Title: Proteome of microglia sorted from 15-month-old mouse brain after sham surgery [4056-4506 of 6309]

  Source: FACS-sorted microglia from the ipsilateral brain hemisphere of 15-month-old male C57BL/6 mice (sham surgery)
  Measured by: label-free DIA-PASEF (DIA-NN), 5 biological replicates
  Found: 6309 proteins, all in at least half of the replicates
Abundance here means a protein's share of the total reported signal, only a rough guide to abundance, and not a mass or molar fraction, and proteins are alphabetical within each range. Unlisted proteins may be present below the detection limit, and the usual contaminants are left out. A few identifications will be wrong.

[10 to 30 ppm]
Abcd2 (ATP-binding cassette sub-family D member 2); Abcg2 (Broad substrate specificity ATP-binding cassette transporter ABCG2); Abhd4 ((Lyso)-N-acylphosphatidylethanolamine lipase); Ablim1 (Actin-binding LIM protein 1); Acot8 (Acyl-coenzyme A thioesterase 8); Acsbg1 (Long-chain-fatty-acid--CoA ligase ACSBG1); Acsl6 (Long-chain-fatty-acid--CoA ligase 6); Acyp2 (Acylphosphatase-2); Adar (Double-stranded RNA-specific adenosine deaminase); Adgrg1 (Adhesion G-protein coupled receptor G1); Ado (2-aminoethanethiol dioxygenase); Afdn (Afadin); Ahnak2 (AHNAK nucleoprotein 2); Akap13 (A-kinase anchor protein 13); Akirin2 (Akirin-2); Aldh1l2 (Mitochondrial 10-formyltetrahydrofolate dehydrogenase); Alyref2 (Aly/REF export factor 2); Amfr (E3 ubiquitin-protein ligase AMFR); Ampd3 (AMP deaminase 3); Anapc1 (Anaphase-promoting complex subunit 1); Anapc4 (Anaphase-promoting complex subunit 4); Anapc7 (Anaphase-promoting complex subunit 7).
Ankhd1 (Ankyrin repeat and KH domain containing 1); Ankrd17 (Ankyrin repeat domain-containing protein 17); Anks1a (Ankyrin repeat and SAM domain-containing protein 1A); Ano10 (Anoctamin-10); Ap5b1 (AP-5 complex subunit beta-1); Aplf (Aprataxin and PNK-like factor); Arfgef1 (Brefeldin A-inhibited guanine nucleotide-exchange protein 1); Arhgap9 (ArhGAP9); Arhgef40 (Rho guanine nucleotide exchange factor 40); Arih2 (E3 ubiquitin-protein ligase ARIH2); Armc1 (Armadillo repeat-containing protein 1); Armh3 (Armadillo-like helical domain-containing protein 3); Armt1 (Damage-control phosphatase ARMT1); Atad2b (ATPase family, AAA domain containing 2B); Atf2 (Cyclic AMP-dependent transcription factor ATF-2); Atg7 (Ubiquitin-like modifier-activating enzyme ATG7); Atn1 (Atrophin-1); Atp7a (Copper-transporting ATPase 1); Atxn1l (Ataxin-1-like); Aven (Cell death regulator Aven); Avl9 (Late secretory pathway protein AVL9 homolog); B4gat1 (Beta-1,4-glucuronyltransferase 1).
Bag4 (BAG family molecular chaperone regulator 4); Bank1 (B-cell scaffold protein with ankyrin repeats); Bap1 (Ubiquitin carboxyl-terminal hydrolase BAP1); Baz2b (Bromodomain adjacent to zinc finger domain protein 2B); Bcas1 (Breast carcinoma-amplified sequence 1 homolog); Bcas3 (BCAS3 microtubule associated cell migration factor); Bcor (BCL-6 corepressor); Bloc1s3 (Biogenesis of lysosome-related organelles complex 1 subunit 3); Bop1 (Ribosome biogenesis protein BOP1); Brd2 (Bromodomain-containing protein 2); Brd9 (Bromodomain-containing protein 9); Brms1l (Breast cancer metastasis-suppressor 1-like protein); Btd (Biotinidase); Bud13 (BUD13 homolog); Cactin (Splicing factor Cactin); Cadm3 (Cell adhesion molecule 3); Camlg (Guided entry of tail-anchored proteins factor CAMLG); Camsap1 (Calmodulin-regulated spectrin-associated protein 1); Card19 (Caspase recruitment domain-containing protein 19); Cbr2 (Carbonyl reductase [NADPH] 2); Ccdc91 (Coiled-coil domain-containing protein 91); Ccz1 (Vacuolar fusion protein CCZ1 homolog).
Cdc23 (Cell division cycle protein 23 homolog); Cdk4 (Cyclin-dependent kinase 4); Cdk9 (Cyclin-dependent kinase 9); Cdkl3 (Cyclin-dependent kinase-like 3); Cenpc (Centromere protein C); Cep120 (Centrosomal protein of 120 kDa); Cep68 (Centrosomal protein of 68 kDa); Chmp5 (Charged multivesicular body protein 5); Chordc1 (Cysteine and histidine-rich domain-containing protein 1); Cit (Citron Rho-interacting kinase); Ciz1 (CDKN1A interacting zinc finger protein 1); Clptm1l (Lipid scramblase CLPTM1L); Col1a1 (Collagen alpha-1(I) chain); Cox7a2l (Cytochrome c oxidase subunit 7A2-like, mitochondrial); Cpd (Carboxypeptidase D); Cpeb2 (Cytoplasmic polyadenylation element-binding protein 2); Crmp1 (Dihydropyrimidinase-related protein 1); Ctnna1 (Catenin alpha-1); Ctu2 (Cytoplasmic tRNA 2-thiolation protein 2); Cxxc1 (CXXC-type zinc finger protein 1); Dars2 (Aspartate--tRNA ligase, mitochondrial); Daxx (Death domain-associated protein 6).
Ddx49 (Probable ATP-dependent RNA helicase DDX49); Dennd6a (Protein DENND6A); Derl1 (Derlin-1); Des (Desmin); Desi1 (Desumoylating isopeptidase 1); Dhx35 (Probable ATP-dependent RNA helicase DHX35); Diaph1 (Protein diaphanous homolog 1); Dicer1 (Endoribonuclease Dicer); Dnajc10 (DnaJ homolog subfamily C member 10); Dynlt1 (Dynein light chain Tctex-type 1); Dyrk1a (Dual specificity tyrosine-phosphorylation-regulated kinase 1A); Edem1 (ER degradation-enhancing alpha-mannosidase-like protein 1); Eef1akmt2 (EEF1A lysine methyltransferase 2); Efl1 (Elongation factor-like GTPase 1); Ehd2 (EH domain-containing protein 2); Ehmt1 (Histone-lysine N-methyltransferase EHMT1); Eif2b2 (Translation initiation factor eIF2B subunit beta); Eif2b3 (Translation initiation factor eIF2B subunit gamma); Eif4enif1 (Eukaryotic translation initiation factor 4E transporter); Emg1 (Ribosomal RNA small subunit methyltransferase NEP1); Esf1 (ESF1 homolog); Exosc6 (Exosome complex component MTR3).
Fads1 (Acyl-CoA (8-3)-desaturase); Fam117b (Protein FAM117B); Fam120c (Constitutive coactivator of PPAR-gamma-like protein 2); Fam3a (Protein FAM3A); Fchsd2 (F-BAR and double SH3 domains protein 2); Fermt2 (Fermitin family homolog 2); Ferry3 (FERRY endosomal RAB5 effector complex subunit 3); Fiz1 (Flt3-interacting zinc finger protein 1); Fkbp7 (Peptidyl-prolyl cis-trans isomerase FKBP7); Foxj3 (Forkhead box protein J3); Foxk2 (Forkhead box protein K2); Fra10ac1 (Protein FRA10AC1 homolog); Frmd8 (FERM domain-containing protein 8); Gabpb1 (GA-binding protein subunit beta-1); Gabpb2 (GA-binding protein subunit beta-2); Galnt2 (Polypeptide N-acetylgalactosaminyltransferase 2); Gatb (Glutamyl-tRNA(Gln) amidotransferase subunit B, mitochondrial); Gbp5 (Guanylate-binding protein 5); Gcc1 (GRIP and coiled-coil domain-containing protein 1); Gcfc2 (Intron Large complex component GCFC2); Gdap2 (Ganglioside-induced differentiation-associated protein 2); Gga3 (ADP-ribosylation factor-binding protein GGA3).
Ghitm (Growth hormone-inducible transmembrane protein); Gid4 (Glucose-induced degradation protein 4 homolog); Gimap1 (GTPase IMAP family member 1); Gle1 (mRNA export factor GLE1); Golm2 (Protein GOLM2); Gpatch1 (G patch domain-containing protein 1); Gpm6b (Neuronal membrane glycoprotein M6-b); Gpr84 (G-protein coupled receptor 84); Grm3 (Metabotropic glutamate receptor 3); Gsta4 (Glutathione S-transferase A4); Gtf3c5 (General transcription factor 3C polypeptide 5); Gxylt1 (Glucoside xylosyltransferase 1); H2ac20/Hist2h2aa1 (Histone H2A type 2-C); Hdhd3 (Haloacid dehalogenase-like hydrolase domain-containing protein 3); Heatr1 (HEAT repeat-containing protein 1); Hectd1 (E3 ubiquitin-protein ligase HECTD1); Hepacam (Hepatic and glial cell adhesion molecule); Herc4 (Probable E3 ubiquitin-protein ligase HERC4); Hp (Haptoglobin); Hps4 (BLOC-3 complex member HPS4); Hsdl1 (Inactive hydroxysteroid dehydrogenase-like protein 1); Htatip2 (Protein HTATIP2).
Htra1 (Serine protease HTRA1); Hvcn1 (Voltage-gated hydrogen channel 1); Iba57 (Iron-sulfur cluster assembly factor IBA57, mitochondrial); Ids (Iduronate 2-sulfatase); Ifit3 (Interferon-induced protein with tetratricopeptide repeats 3); Ifnar2 (Interferon alpha/beta receptor 2); Ift22 (Intraflagellar transport protein 22 homolog); Inpp5k (Inositol polyphosphate 5-phosphatase K); Inppl1 (Phosphatidylinositol 3,4,5-trisphosphate 5-phosphatase 2); Ints1 (Integrator complex subunit 1); Ints2 (Integrator complex subunit 2); Ints3 (Integrator complex subunit 3); Ints5 (Integrator complex subunit 5); Irf9 (Interferon regulatory factor 9); Irgm1 (Immunity-related GTPase family M protein 1); Itch (E3 ubiquitin-protein ligase Itchy); Itga1 (Integrin alpha-1); Itpr3 (Inositol 1,4,5-trisphosphate-gated calcium channel ITPR3); Jpt1 (Jupiter microtubule associated homolog 1); Kcmf1 (E3 ubiquitin-protein ligase KCMF1); Kctd12b (Potassium channel tetramerisation domain containing 12b); Khnyn (Protein KHNYN).
Klf13 (Krueppel-like factor 13); Larp7 (La-related protein 7); Lclat1 (Lysocardiolipin acyltransferase 1); Lcmt1 (Leucine carboxyl methyltransferase 1); Limk1 (LIM domain kinase 1); Lipe (Hormone-sensitive lipase); Lmf1 (Lipase maturation factor 1); Lpcat1 (Lysophosphatidylcholine acyltransferase 1); Lpp (Lipoma-preferred partner homolog); Lrba (Lipopolysaccharide-responsive and beige-like anchor protein); Lrrc25 (Leucine-rich repeat-containing protein 25); Lrsam1 (E3 ubiquitin-protein ligase LRSAM1); Lyplal1 (Lysophospholipase-like protein 1); Lyrm7 (Complex III assembly factor LYRM7); Map1b (Microtubule-associated protein 1B); Map2k4 (Dual specificity mitogen-activated protein kinase kinase 4); Map3k5 (Mitogen-activated protein kinase kinase kinase 5); Map6 (Microtubule-associated protein 6); Mbd1 (Methyl-CpG-binding domain protein 1); Mbnl2 (Muscleblind-like protein 2); Mcl1 (Induced myeloid leukemia cell differentiation protein Mcl-1 homolog); Mcm2 (DNA replication licensing factor MCM2).
Mcm7 (DNA replication licensing factor MCM7); Mdn1 (Midasin); Med12l (Mediator of RNA polymerase II transcription subunit 12-like protein); Med18 (Mediator of RNA polymerase II transcription subunit 18); Med24 (Mediator of RNA polymerase II transcription subunit 24); Med28 (Mediator of RNA polymerase II transcription subunit 28); Med9 (Mediator of RNA polymerase II transcription subunit 9); Miga2 (Mitoguardin 2); Mindy3 (Ubiquitin carboxyl-terminal hydrolase MINDY-3); Mlst8 (Target of rapamycin complex subunit LST8); Mms19 (MMS19 nucleotide excision repair protein homolog); Mocs2 (Molybdopterin synthase sulfur carrier subunit); Mon2 (Protein MON2 homolog); Mphosph6 (M-phase phosphoprotein 6); Mphosph8 (M-phase phosphoprotein 8); Mrgbp (MRG/MORF4L-binding protein); Mrpl1 (Large ribosomal subunit protein uL1m); Mrpl17 (Large ribosomal subunit protein bL17m); Mrpl22 (Large ribosomal subunit protein uL22m); Mrpl54 (Large ribosomal subunit protein mL54); Mrpl55 (Large ribosomal subunit protein mL55); Mrpl9 (Large ribosomal subunit protein bL9m).
Mrps21 (Small ribosomal subunit protein bS21m); Mrps27 (Small ribosomal subunit protein mS27); Mrps7 (Small ribosomal subunit protein uS7m); Msh2 (DNA mismatch repair protein Msh2); Msl1 (Male-specific lethal 1 homolog); Msl3 (MSL complex subunit 3); Mta3 (Metastasis-associated protein MTA3); Mtch2 (Mitochondrial carrier homolog 2); Mtif2 (Translation initiation factor IF-2, mitochondrial); Mtmr3 (Phosphatidylinositol-3,5-bisphosphate 3-phosphatase MTMR3); Mtnd4 (NADH-ubiquinone oxidoreductase chain 4); Mtor (Serine/threonine-protein kinase mTOR); Mtpap (Poly(A) RNA polymerase, mitochondrial); Mvb12b (Multivesicular body subunit 12B); Myo1g (Unconventional myosin-Ig); Mzt2 (Mitotic-spindle organizing protein 2); Nacc2 (Nucleus accumbens-associated protein 2); Ncoa2 (Nuclear receptor coactivator 2); Ndc1 (Nucleoporin NDC1); Ndrg1 (Protein NDRG1); Ndufaf5 (Arginine-hydroxylase NDUFAF5, mitochondrial); Nfatc2ip (NFATC2-interacting protein).
Nfic (Nuclear factor 1 C-type); Nfkb2 (Nuclear factor NF-kappa-B p100 subunit); Nisch (Nischarin); Nkap (NF-kappa-B-activating protein); Nme7 (Nucleoside diphosphate kinase homolog 7); Nmnat3 (Nicotinamide/nicotinic acid mononucleotide adenylyltransferase 3); Nol4 (Nucleolar protein 4); Nol8 (Nucleolar protein 8); Nptxr (Neuronal pentraxin receptor); Nr2c1 (Nuclear receptor subfamily 2 group C member 1); Nrbf2 (Nuclear receptor-binding factor 2); Nsd2 (Histone-lysine N-methyltransferase NSD2); Nsd3 (Histone-lysine N-methyltransferase NSD3); Nsmce1 (Non-structural maintenance of chromosomes element 1 homolog); Nsmce2 (E3 SUMO-protein ligase NSE2); Nsrp1 (Nuclear speckle splicing regulatory protein 1); Nsun6 (tRNA (cytosine(72)-C(5))-methyltransferase NSUN6); Odr4 (Protein odr-4 homolog); Ofd1 (Centriole and centriolar satellite protein OFD1); Ogfod1 (Prolyl 3-hydroxylase OGFOD1); Olfm1 (Noelin); Opcml (Opioid binding protein/cell adhesion molecule-like).
Ophn1 (Oligophrenin-1); Osbpl1a (Oxysterol-binding protein-related protein 1); Osbpl2 (Oxysterol-binding protein-related protein 2); Pacs2 (Phosphofurin acidic cluster sorting protein 2); Parp9 (Protein mono-ADP-ribosyltransferase PARP9); Pcbp3 (Poly(rC)-binding protein 3); Pcf11 (Pre-mRNA cleavage complex 2 protein Pcf11); Pcid2 (PCI domain-containing protein 2); Peak1 (Inactive tyrosine-protein kinase PEAK1); Pfkp (ATP-dependent 6-phosphofructokinase, platelet type); Pgcka1 (PDCD10 and GCKIII kinases associated 1); Pgghg (Protein-glucosylgalactosylhydroxylysine glucosidase); Phf1 (PHD finger protein 1); Pi4ka (Phosphatidylinositol 4-kinase alpha); Pigt (GPI-anchor transamidase component PIGT); Pik3r4 (Phosphoinositide 3-kinase regulatory subunit 4); Pip4p1 (Type 1 phosphatidylinositol 4,5-bisphosphate 4-phosphatase); Pitpnm1 (Membrane-associated phosphatidylinositol transfer protein 1); Pla2g7 (Platelet-activating factor acetylhydrolase); Pld1 (Phospholipase D1); Pnpla7 (Patatin-like phospholipase domain-containing protein 7); Pnpla8 (Calcium-independent phospholipase A2-gamma).
Poc5 (Centrosomal protein POC5); Pold2 (DNA polymerase delta subunit 2); Polr1e (DNA-directed RNA polymerase I subunit RPA49); Ppat (Amidophosphoribosyltransferase); Ppfia1 (Ppfia1 protein); Ppox (Protoporphyrinogen oxidase); Pptc7 (Protein phosphatase PTC7 homolog); Prodh (Proline dehydrogenase 1, mitochondrial); Pter (N-acetyltaurine hydrolase); Ptgr1 (Prostaglandin reductase 1); Ptp4a2 (Protein tyrosine phosphatase type IVA 2); Ptpn2 (Tyrosine-protein phosphatase non-receptor type 2); Ptprz1 (Receptor-type tyrosine-protein phosphatase zeta); Rab22a (Ras-related protein Rab-22A); Rab3gap1 (Rab3 GTPase-activating protein catalytic subunit); Rabggtb (Geranylgeranyl transferase type-2 subunit beta); Ramac (RNA guanine-N7 methyltransferase activating subunit); Rbm19 (Probable RNA-binding protein 19); Rbm4 (RNA-binding protein 4); Reps1 (RalBP1-associated Eps domain-containing protein 1); Resf1 (Retroelement silencing factor 1); Rfx1 (MHC class II regulatory factor RFX1).
Rfxap (Regulatory factor X-associated protein); Rhot1 (Mitochondrial Rho GTPase 1); Ric8a (Chaperone Ric-8A); Riox1 (Ribosomal oxygenase 1); Ripk2 (Receptor-interacting serine/threonine-protein kinase 2); Rnaseh2a (Ribonuclease H2 subunit A); Rnasel (2-5A-dependent ribonuclease); Rnpc3 (RNA-binding region-containing protein 3); Rogdi (Protein rogdi homolog); Rpia (Ribose-5-phosphate isomerase); Rps6kb2 (Ribosomal protein S6 kinase beta-2); Rras2 (Ras-related protein R-Ras2); Rrp15 (RRP15-like protein); Rrp1b (Ribosomal RNA processing protein 1 homolog B); Rrp7a (Ribosomal RNA-processing protein 7 homolog A); Rxra (Retinoic acid receptor RXR-alpha); Sall3 (Sal-like protein 3); Samsn1 (SAM domain-containing protein SAMSN-1); Sbf1 (Myotubularin-related protein 5); Scamp2 (Secretory carrier-associated membrane protein 2); Scpep1 (Retinoid-inducible serine carboxypeptidase); Scrn1 (Secernin-1).
Scyl1 (N-terminal kinase-like protein); Sdhaf2 (Succinate dehydrogenase assembly factor 2, mitochondrial); Sec23b (Protein transport protein Sec23B); Secisbp2 (Selenocysteine insertion sequence-binding protein 2); Serinc3 (Serine incorporator 3); Setd2 (Histone-lysine N-methyltransferase SETD2); Sh3gl2 (Endophilin-A1); Sh3pxd2a (SH3 and PX domain-containing protein 2A); Sh3tc1 (SH3 domain and tetratricopeptide repeats 1); Shfl (Shiftless antiviral inhibitor of ribosomal frameshifting protein homolog); Siae (Sialate O-acetylesterase); Siglech (Sialic acid binding Ig-like lectin H); Slc12a5 (Solute carrier family 12 member 5); Slc16a1 (Monocarboxylate transporter 1); Slc25a10 (Mitochondrial dicarboxylate carrier); Slc25a45 (Solute carrier family 25 member 45); Slc30a9 (Proton-coupled zinc antiporter SLC30A9, mitochondrial); Slc33a1 (Acetyl-coenzyme A transporter 1); Slc38a7 (Sodium-coupled neutral amino acid transporter 7); Slc44a2 (Choline transporter-like protein 2); Slc6a1 (Sodium- and chloride-dependent GABA transporter 1); Slx9 (Ribosome biogenesis protein SLX9 homolog).
Smc6 (Structural maintenance of chromosomes protein 6); Smg1 (Serine/threonine-protein kinase SMG1); Smim12 (Small integral membrane protein 12); Smim20 (Small integral membrane protein 20); Smyd5 (Protein-lysine N-trimethyltransferase SMYD5); Sp140 (Sp140 nuclear body protein); Specc1l (Cytospin-A); Spg7 (Mitochondrial inner membrane m-AAA protease component paraplegin); Spice1 (Spindle and centriole-associated protein 1); Src (Proto-oncogene tyrosine-protein kinase Src); Srcap (Snf2-related CREBBP activator protein); Strip1 (Striatin-interacting protein 1); Stx17 (Syntaxin-17); Stxbp2 (Syntaxin-binding protein 2); Sumf1 (Formylglycine-generating enzyme); Suz12 (Polycomb protein Suz12); Szrd1 (SUZ RNA-binding domain-containing); Tada3 (Transcriptional adapter 3); Taf6 (Transcription initiation factor TFIID subunit 6); Taf8 (Transcription initiation factor TFIID subunit 8); Tamm41 (Phosphatidate cytidylyltransferase, mitochondrial); Tap1 (Antigen peptide transporter 1).
Tars2 (Threonine--tRNA ligase, mitochondrial); Tatdn1 (Deoxyribonuclease TATDN1); Tax1bp1 (Tax1-binding protein 1 homolog); Tbcc (Tubulin-specific chaperone C); Tbl3 (Transducin beta-like protein 3); Tes (Testin); Tfrc (Transferrin receptor protein 1); Tgfbr2 (TGF-beta receptor type-2); Tgoln1 (Trans-Golgi network integral membrane protein 1); Themis2 (Protein THEMIS2); Tln2 (Talin-2); Tmed3 (Transmembrane emp24 domain-containing protein 3); Tmem167a (Protein kish-A); Tnfrsf1b (Tumor necrosis factor receptor superfamily member 1B); Tnks1bp1 (182 kDa tankyrase-1-binding protein); Tnpo2 (Transportin-2); Tor4a (Torsin-4A); Tpmt (Thiopurine S-methyltransferase); Trim21 (E3 ubiquitin-protein ligase TRIM21); Trim56 (E3 ubiquitin-protein ligase TRIM56); Trim65 (E3 ubiquitin-protein ligase TRIM65); Trip10 (Cdc42-interacting protein 4).
Trmt1l (tRNA (guanine(27)-N(2))-dimethyltransferase); Tsc22d3 (TSC22 domain family protein 3); Tsen2 (tRNA-splicing endonuclease subunit Sen2); Tsr2 (Pre-rRNA-processing protein TSR2 homolog); Tstd3 (Thiosulfate sulfurtransferase/rhodanese-like domain-containing protein 3); Ttyh3 (Protein tweety homolog 3); Tubgcp3 (Gamma-tubulin complex component 3); Ubap2 (Ubiquitin-associated protein 2); Ube2b (Ubiquitin-conjugating enzyme E2 B); Ube2g1 (Ubiquitin-conjugating enzyme E2 G1); Ube2q1 (Ubiquitin-conjugating enzyme E2 Q1); Ube4a (Ubiquitin conjugation factor E4 A); Ube4b (Ubiquitin conjugation factor E4 B); Ubr5 (E3 ubiquitin-protein ligase UBR5); Uckl1 (Uridine-cytidine kinase-like 1); Upf2 (Regulator of nonsense transcripts 2); Uqcc1 (Ubiquinol-cytochrome c reductase complex assembly factor 1); Urod (Uroporphyrinogen decarboxylase); Use1 (Vesicle transport protein USE1); Usp10 (Ubiquitin carboxyl-terminal hydrolase 10); Utp15 (U3 small nucleolar RNA-associated protein 15 homolog); Uvrag (UV radiation resistance-associated protein).
Vamp1 (Vesicle-associated membrane protein 1); Vamp5 (Vesicle-associated membrane protein 5); Vps37a (Vacuolar protein sorting-associated protein 37A); Vps4a (Vacuolar protein sorting-associated protein 4A); Vps8 (Vacuolar protein sorting-associated protein 8 homolog); Wdfy2 (WD repeat and FYVE domain-containing protein 2); Wdr74 (WD repeat-containing protein 74); Wdr77 (Methylosome protein WDR77); Wdr89 (WD repeat-containing protein 89); Whr1 (Winged helix repair factor 1); Xiap (E3 ubiquitin-protein ligase XIAP); Xpa (DNA repair protein complementing XP-A cells homolog); Yars2 (Tyrosine--tRNA ligase, mitochondrial); Ybx3 (Y-box-binding protein 3); Yju2 (Splicing factor YJU2); Ythdc1 (YTH domain-containing protein 1); Zbtb1 (Zinc finger and BTB domain-containing protein 1); Zbtb20 (Zinc finger and BTB domain-containing protein 20); Zbtb7a (Zinc finger and BTB domain-containing protein 7A); Zc3hc1 (Zinc finger C3HC-type protein 1); Zeb1 (Zinc finger E-box-binding homeobox 1); Zfp217 (Zinc finger protein 217).
Zfp36l2 (mRNA decay activator protein ZFP36L2); Zfp715 (Zinc finger protein 715); Zfyve1 (Zinc finger FYVE domain-containing protein 1); Zfyve16 (Zinc finger FYVE domain-containing protein 16); Znf263 (Zinc finger protein 263); Znf592 (Zinc finger protein 592); Znf687 (Zinc finger protein 687); Znf706 (Zinc finger protein 706); Znf768 (Zinc finger protein 768); Znf830 (Zinc finger protein 830); Zscan26 (Zinc finger and SCAN domain-containing protein 26).